# PE P-42:5

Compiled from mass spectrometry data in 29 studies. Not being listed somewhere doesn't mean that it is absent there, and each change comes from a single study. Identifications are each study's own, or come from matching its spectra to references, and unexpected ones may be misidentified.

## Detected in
  blood plasma (Homo sapiens) | 6 studies
  sciatic nerve (Mus musculus) | 3 studies
  blood serum (Homo sapiens) | 2 studies
  Huh-7 Lok cells (Homo sapiens) | 2 studies
  kidney (Mus musculus) | 2 studies
  retina (Mus musculus) | 2 studies
  liver (Mus musculus) | 2 studies
  eggs (Aedes albopictus) | 1 study
  Huh7 cells (Homo sapiens) | 1 study
  GSC 8-11 cells (Homo sapiens) | 1 study
  pancreatic cyst fluid (Homo sapiens) | 1 study
  skeletal muscle (Homo sapiens) | 1 study
  muscle (Homo sapiens) | 1 study
  prostate (Homo sapiens) | 1 study
  22Rv1 cells (Homo sapiens) | 1 study
  frontal cortex (Homo sapiens) | 1 study
  blood plasma (Mus musculus) | 1 study
  dorsal root ganglion (Mus musculus) | 1 study
  skeletal muscle (Mus musculus) | 1 study
  cecum (Mus musculus) | 1 study
  cecum (Mus musculus with Bacteroides thetaiotaomicron) | 1 study
  entorhinal cortex (Mus musculus) | 1 study
  primary visual cortex (Mus musculus) | 1 study
  heart (Mus musculus) | 1 study
  blood plasma (Rattus norvegicus) | 1 study
  distal colon (Rattus norvegicus) | 1 study
  colon (Rattus norvegicus) | 1 study
  intestinal neoplasm (Rattus norvegicus) | 1 study

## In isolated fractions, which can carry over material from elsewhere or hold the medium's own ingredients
  frontal cortex, extracellular vesicles (Homo sapiens) | 1 study

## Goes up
  high fat diet vs control diet, in CHCHD10 S55L heterozygous mice — heart of 75-day-old mice — 1.6x (n=8)

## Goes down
  CHCHD10 S55L mutant vs wild type, both on control diet — heart of 75-day-old mice — 1.9x (n=8)